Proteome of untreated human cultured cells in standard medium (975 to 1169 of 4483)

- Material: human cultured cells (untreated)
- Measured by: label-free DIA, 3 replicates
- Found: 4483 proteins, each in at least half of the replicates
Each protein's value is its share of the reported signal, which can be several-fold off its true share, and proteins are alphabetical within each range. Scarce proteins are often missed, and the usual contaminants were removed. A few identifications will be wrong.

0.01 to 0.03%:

| gene name | accession | protein |
| --- | --- | --- |
| ABCF1 | Q8NE71 | ATP-binding cassette sub-family F member 1 |
| ABCF2 | Q9UG63 | ATP-binding cassette sub-family F member 2 |
| ACAD9 | Q9H845 | Complex I assembly factor ACAD9, mitochondrial |
| ACBD3 | Q9H3P7 | Golgi resident protein GCP60 |
| ADK | P55263 | Adenosine kinase |
| AFG3L2 | Q9Y4W6 | Mitochondrial inner membrane m-AAA protease component AFG3L2 |
| AGL | P35573 | Glycogen debranching enzyme |
| AGPS | O00116 | Alkyldihydroxyacetonephosphate synthase, peroxisomal |
| AKAP12 | Q02952 | A-kinase anchor protein 12 |
| AKR1A1 | P14550 | Aldo-keto reductase family 1 member A1 |
| ALDH5A1 | P51649 | Succinate-semialdehyde dehydrogenase, mitochondrial |
| AP2S1 | P53680 | AP-2 complex subunit sigma |
| ARF5 | P84085 | ADP-ribosylation factor 5 |
| ARFGEF1 | Q9Y6D6 | Brefeldin A-inhibited guanine nucleotide-exchange protein 1 |
| ARL6IP1 | Q15041 | ADP-ribosylation factor-like protein 6-interacting protein 1 |
| ATP5PF | P18859 | ATP synthase peripheral stalk subunit F6, mitochondrial |
| ATP6V1A | P38606 | V-type proton ATPase catalytic subunit A |
| ATP6V1B2 | P21281 | V-type proton ATPase subunit B, brain isoform |
| BAG6 | P46379 | Large proline-rich protein BAG6 |
| BCCIP | Q9P287 | BRCA2 and CDKN1A-interacting protein |
| BCLAF1 | Q9NYF8 | Bcl-2-associated transcription factor 1 |
| BPNT1 | O95861 | 3'(2'),5'-bisphosphate nucleotidase 1 |
| CAPRIN1 | Q14444 | Caprin-1 |
| CD99 | P14209 | CD99 antigen |
| CDC42 | P60953 | Cell division control protein 42 homolog |
| CDK4 | P11802 | Cyclin-dependent kinase 4 |
| CELF1 | Q92879 | CUGBP Elav-like family member 1 |
| CHD4 | Q14839 | Chromodomain-helicase-DNA-binding protein 4 |
| CIAPIN1 | Q6FI81 | Anamorsin |
| CMPK1 | P30085 | UMP-CMP kinase |
| COA4 | Q9NYJ1 | Cytochrome c oxidase assembly factor 4 homolog, mitochondrial |
| COLGALT1 | Q8NBJ5 | Procollagen galactosyltransferase 1 |
| COPS4 | Q9BT78 | COP9 signalosome complex subunit 4 |
| COX7C | P15954 | Cytochrome c oxidase subunit 7C, mitochondrial |
| CPNE1 | Q99829 | Copine-1 |
| CSNK2B | P67870 | Casein kinase II subunit beta |
| CTSB | P07858 | Cathepsin B |
| CUL1 | Q13616 | Cullin-1 |
| DAZAP1 | Q96EP5 | DAZ-associated protein 1 |
| DFFA | O00273 | DNA fragmentation factor subunit alpha |
| DHCR7 | Q9UBM7 | 7-dehydrocholesterol reductase |
| DIS3 | Q9Y2L1 | Exosome complex exonuclease RRP44 |
| DNAJB1 | P25685 | DnaJ homolog subfamily B member 1 |
| DNM1L | O00429 | Dynamin-1-like protein |
| DNM2 | P50570 | Dynamin-2 |
| DNMT1 | P26358 | DNA (cytosine-5)-methyltransferase 1 |
| DPM1 | O60762 | Dolichol-phosphate mannosyltransferase subunit 1 |
| DRG2 | P55039 | Developmentally-regulated GTP-binding protein 2 |
| DYNC1LI1 | Q9Y6G9 | Cytoplasmic dynein 1 light intermediate chain 1 |
| ECH1 | Q13011 | Delta(3,5)-Delta(2,4)-dienoyl-CoA isomerase, mitochondrial |
| EIF2S2 | P20042 | Eukaryotic translation initiation factor 2 subunit 2 |
| ELAC2 | Q9BQ52 | Zinc phosphodiesterase ELAC protein 2 |
| ELAVL1 | Q15717 | ELAV-like protein 1 |
| ELP1 | O95163 | Elongator complex protein 1 |
| EMC1 | Q8N766 | ER membrane protein complex subunit 1 |
| EPHX1 | P07099 | Epoxide hydrolase 1 |
| FAF2 | Q96CS3 | FAS-associated factor 2 |
| FAM3C | Q92520 | Protein FAM3C |
| FAM50A | Q14320 | Protein FAM50A |
| FDPS | P14324 | Farnesyl pyrophosphate synthase |
| FKBP1A | P62942 | Peptidyl-prolyl cis-trans isomerase FKBP1A |
| FLNB | O75369 | Filamin-B |
| GALK1 | P51570 | Galactokinase |
| GCN1 | Q92616 | Stalled ribosome sensor GCN1 |
| GEMIN5 | Q8TEQ6 | Gem-associated protein 5 |
| GET3 | O43681 | ATPase GET3 |
| GFM1 | Q96RP9 | Elongation factor G, mitochondrial |
| GLA | P06280 | Alpha-galactosidase A |
| GLDC | P23378 | Glycine dehydrogenase (decarboxylating), mitochondrial |
| GNA11 | P29992 | Guanine nucleotide-binding protein subunit alpha-11 |
| GNPDA1 | P46926 | Glucosamine-6-phosphate deaminase 1 |
| GRHPR | Q9UBQ7 | Glyoxylate reductase/hydroxypyruvate reductase |
| GSPT1 | P15170 | Eukaryotic peptide chain release factor GTP-binding subunit ERF3A |
| GTPBP4 | Q9BZE4 | GTP-binding protein 4 |
| H3C1/H3-4/H3C15 | P68431 | Histone H3.1 |
| HDGFL2 | Q7Z4V5 | Hepatoma-derived growth factor-related protein 2 |
| HIGD1A | Q9Y241 | HIG1 domain family member 1A, mitochondrial |
| HNRNPL | P14866 | Heterogeneous nuclear ribonucleoprotein L |
| HNRNPUL1 | Q9BUJ2 | Heterogeneous nuclear ribonucleoprotein U-like protein 1 |
| HTATSF1 | O43719 | 17S U2 SnRNP complex component HTATSF1 |
| HUWE1 | Q7Z6Z7 | E3 ubiquitin-protein ligase HUWE1 |
| IDH3B | O43837 | Isocitrate dehydrogenase [NAD] subunit beta, mitochondrial |
| KCTD12 | Q96CX2 | BTB/POZ domain-containing protein KCTD12 |
| KIF4A | O95239 | Chromosome-associated kinesin KIF4A |
| KPNA6 | O60684 | Importin subunit alpha-7 |
| KTN1 | Q86UP2 | Kinectin |
| LAMP1 | P11279 | Lysosome-associated membrane glycoprotein 1 |
| LONP1 | K7EKE6 | Lon protease homolog, mitochondrial |
| LUC7L2 | Q9Y383 | Putative RNA-binding protein Luc7-like 2 |
| MAT2B | Q9NZL9 | Methionine adenosyltransferase 2 subunit beta |
| MATR3 | P43243 | Matrin-3 |
| MOGS | Q13724 | Mannosyl-oligosaccharide glucosidase |
| MRPL15 | Q9P015 | Large ribosomal subunit protein uL15m |
| MRPL17 | Q9NRX2 | Large ribosomal subunit protein bL17m |
| MRPL19 | P49406 | Large ribosomal subunit protein bL19m |
| MRPS2 | Q9Y399 | Small ribosomal subunit protein uS2m |
| MRPS26 | Q9BYN8 | Small ribosomal subunit protein mS26 |
| MRTO4 | Q9UKD2 | mRNA turnover protein 4 homolog |
| MTA2 | O94776 | Metastasis-associated protein MTA2 |
| MTCH2 | Q9Y6C9 | Mitochondrial carrier homolog 2 |
| MTDH | Q86UE4 | Protein LYRIC |
| MTPN | P58546 | Myotrophin |
| MTREX | P42285 | Exosome RNA helicase MTR4 |
| MYG1 | Q9HB07 | MYG1 exonuclease |
| MYO6 | A0A0A0MRM8 | Unconventional myosin-VI |
| NCBP3 | Q53F19 | Nuclear cap-binding protein subunit 3 |
| NCLN | Q969V3 | BOS complex subunit NCLN |
| NDUFA13 | Q9P0J0 | NADH dehydrogenase [ubiquinone] 1 alpha subcomplex subunit 13 |
| NDUFAB1 | O14561 | Acyl carrier protein, mitochondrial |
| NDUFB11 | Q9NX14 | NADH dehydrogenase [ubiquinone] 1 beta subcomplex subunit 11, mitochondrial |
| NDUFS1 | P28331 | NADH-ubiquinone oxidoreductase 75 kDa subunit, mitochondrial |
| NDUFS2 | O75306 | NADH dehydrogenase [ubiquinone] iron-sulfur protein 2, mitochondrial |
| NDUFS7 | O75251 | NADH dehydrogenase [ubiquinone] iron-sulfur protein 7, mitochondrial |
| NDUFS8 | O00217 | NADH dehydrogenase [ubiquinone] iron-sulfur protein 8, mitochondrial |
| NDUFV1 | P49821 | NADH dehydrogenase [ubiquinone] flavoprotein 1, mitochondrial |
| NIPSNAP2 | O75323 | Protein NipSnap homolog 2 |
| NOLC1 | A0A0A0MRM9 | Nucleolar and coiled-body phosphoprotein 1 |
| NOMO3/NOMO2 | P69849 | BOS complex subunit NOMO3 |
| NOP14 | P78316 | Nucleolar protein 14 |
| NRAS | P01111 | GTPase NRas |
| NUP93 | Q8N1F7 | Nuclear pore complex protein Nup93 |
| P4HA1 | P13674 | Prolyl 4-hydroxylase subunit alpha-1 |
| PCNP | Q8WW12 | PEST proteolytic signal-containing nuclear protein |
| PDE12 | Q6L8Q7 | 2',5'-phosphodiesterase 12 |
| PITPNA | Q00169 | Phosphatidylinositol transfer protein alpha isoform |
| PLIN3 | O60664 | Perilipin-3 |
| PLOD3 | O60568 | Multifunctional procollagen lysine hydroxylase and glycosyltransferase LH3 |
| PPIF | P30405 | Peptidyl-prolyl cis-trans isomerase F, mitochondrial |
| PRRC2C | Q9Y520 | Protein PRRC2C |
| PSMD9 | O00233 | 26S proteasome non-ATPase regulatory subunit 9 |
| PTCD3 | Q96EY7 | Small ribosomal subunit protein mS39 |
| PYCR2 | Q96C36 | Pyrroline-5-carboxylate reductase 2 |
| RAB14 | P61106 | Ras-related protein Rab-14 |
| RAB1A | P62820 | Ras-related protein Rab-1A |
| RAB2A | P61019 | Ras-related protein Rab-2A |
| RAD23A | P54725 | UV excision repair protein RAD23 homolog A |
| RBM12 | Q9NTZ6 | RNA-binding protein 12 |
| RBM26 | Q5T8P6 | RNA-binding protein 26 |
| RBM3 | P98179 | RNA-binding protein 3 |
| RBM39 | Q14498 | RNA-binding protein 39 |
| RBM8A | Q9Y5S9 | RNA-binding protein 8A |
| RBMX | P38159 | RNA-binding motif protein, X chromosome |
| RFC3 | P40938 | Replication factor C subunit 3 |
| RIOK2 | Q9BVS4 | Serine/threonine-protein kinase RIO2 |
| RNPEP | Q9H4A4 | Aminopeptidase B |
| RPA2 | P15927 | Replication protein A 32 kDa subunit |
| RTN3 | O95197 | Reticulon-3 |
| SACM1L | Q9NTJ5 | Phosphatidylinositol-3-phosphatase SAC1 |
| SAE1 | Q9UBE0 | SUMO-activating enzyme subunit 1 |
| SEPTIN2 | Q15019 | Septin-2 |
| SGTA | O43765 | Small glutamine-rich tetratricopeptide repeat-containing protein alpha |
| SH3BGRL | O75368 | Adapter SH3BGRL |
| SLC12A2 | P55011 | Solute carrier family 12 member 2 |
| SLC16A1 | P53985 | Monocarboxylate transporter 1 |
| SLC35A4 | L0R6Q1 | SLC35A4 upstream open reading frame protein |
| SMC3 | Q9UQE7 | Structural maintenance of chromosomes protein 3 |
| SMC4 | Q9NTJ3 | Structural maintenance of chromosomes protein 4 |
| SMU1 | Q2TAY7 | WD40 repeat-containing protein SMU1 |
| SNRPB2 | P08579 | U2 small nuclear ribonucleoprotein B'' |
| SNX1 | Q13596 | Sorting nexin-1 |
| SNX2 | O60749 | Sorting nexin-2 |
| SNX5 | Q9Y5X3 | Sorting nexin-5 |
| SORD | Q00796 | Sorbitol dehydrogenase |
| SPC24 | Q8NBT2 | Kinetochore protein Spc24 |
| SPCS2 | Q15005 | Signal peptidase complex subunit 2 |
| SPCS3 | P61009 | Signal peptidase complex subunit 3 |
| SRP54 | P61011 | Signal recognition particle subunit SRP54 |
| TIMM8A | O60220 | Mitochondrial import inner membrane translocase subunit Tim8 A |
| TOMM40 | O96008 | Mitochondrial import receptor subunit TOM40 homolog |
| TOP1 | P11387 | DNA topoisomerase 1 |
| TPP1 | O14773 | Tripeptidyl-peptidase 1 |
| TRIP13 | Q15645 | Pachytene checkpoint protein 2 homolog |
| TRIR | Q9BQ61 | Telomerase RNA component interacting RNase |
| TRMT10C | Q7L0Y3 | tRNA methyltransferase 10 homolog C |
| TTC1 | Q99614 | Tetratricopeptide repeat protein 1 |
| TTLL12 | Q14166 | Tubulin--tyrosine ligase-like protein 12 |
| TXLNA | P40222 | Alpha-taxilin |
| TXLNG | Q9NUQ3 | Gamma-taxilin |
| U2SURP | O15042 | U2 snRNP-associated SURP motif-containing protein |
| UBAP2L | Q14157 | Ubiquitin-associated protein 2-like |
| UBE2O | Q9C0C9 | (E3-independent) E2 ubiquitin-conjugating enzyme |
| UFL1 | O94874 | E3 UFM1-protein ligase 1 |
| UPF1 | Q92900 | Regulator of nonsense transcripts 1 |
| UQCR10 | Q9UDW1 | Cytochrome b-c1 complex subunit 9 |
| UQCRB | P14927 | Cytochrome b-c1 complex subunit 7 |
| UQCRC2 | P22695 | Cytochrome b-c1 complex subunit 2, mitochondrial |
| USO1 | O60763 | General vesicular transport factor p115 |
| USP39 | Q53GS9 | Ubiquitin carboxyl-terminal hydrolase 39 |
| USP9X | Q93008 | Ubiquitin carboxyl-terminal hydrolase 9X |
| VAPA | Q9P0L0 | Vesicle-associated membrane protein-associated protein A |
| VPS26A | O75436 | Vacuolar protein sorting-associated protein 26A |
| WARS1 | P23381 | Tryptophan--tRNA ligase, cytoplasmic |
| YBX3 | P16989 | Y-box-binding protein 3 |
| ZRANB2 | O95218 | Zinc finger Ran-binding domain-containing protein 2 |
| ZYX | Q15942 | Zyxin |